## RAB3D – Ras-related protein Rab-3 in Bos taurus

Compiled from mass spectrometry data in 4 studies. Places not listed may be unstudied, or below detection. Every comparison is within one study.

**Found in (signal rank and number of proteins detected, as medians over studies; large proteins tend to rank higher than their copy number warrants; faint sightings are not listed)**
- submandibular gland [rank 340 of 3100 (1 study)]
- 4-6 cell embryo [rank 380 of 1600 (1 study)]
- embryo [rank 420 of 1700 (1 study)]
- anterior pituitary [rank 710 of 3800 (1 study)]
- 8-12 cell embryo [rank 630 of 1600 (1 study)]

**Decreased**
- blastocyst vs 8-12 cell stage — pools of 4 in vivo-developed embryos from Holstein donor cows — quantified only in 8-12 cell (n=4)